Title: CELE_F58B3.6, Interferon-related developmental regulator N-terminal domain-containing protein in Caenorhabditis elegans

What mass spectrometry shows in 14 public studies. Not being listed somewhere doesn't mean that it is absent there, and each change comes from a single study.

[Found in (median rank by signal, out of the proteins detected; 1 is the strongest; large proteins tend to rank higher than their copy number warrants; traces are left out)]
* whole animal — no. 2300 of 5000 (3 studies, 1800 to 2600)
* dauer larva — no. 2000 of 3100 (1 study)
* whole body — no. 2700 of 5100 (3 studies, 2600 to 3300)
* whole organism — no. 2700 of 5100 (3 studies, 2000 to 3100)
* young adult — no. 2800 of 5400 (1 study)

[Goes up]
* UV-B (60 mJ/cm2, 6 h) vs mock treatment [whole L1 larvae of Caenorhabditis elegans (wild type N2)]: 2.8-fold (n=5)
* UV-B (60 mJ/cm2, 6 h) vs mock treatment [whole L1 larvae of Caenorhabditis elegans lin-52(n771) mutants]: 2.6-fold (n=5)
* day 6 vs day 0, wild type [insoluble protein aggregates from Caenorhabditis elegans]: 2.6-fold (n=3)
* added Hsp16.2 vs no added chaperone [insoluble fraction of lysate from non-synchronized hsp-17 deletion Caenorhabditis elegans heated at 37 °C]: 1.9-fold (n=4)
* cisplatin (300 ug/ml, 6 h) vs untreated, in sek-1 mutants [1-day-old adult Caenorhabditis elegans sek-1 mutant worms]: 1.5-fold (n=4)

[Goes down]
* L3 larvae (exiting dauer) vs dauer larvae [whole daf-2(e1370) mutant Caenorhabditis elegans larvae]: 2.9-fold (n=3)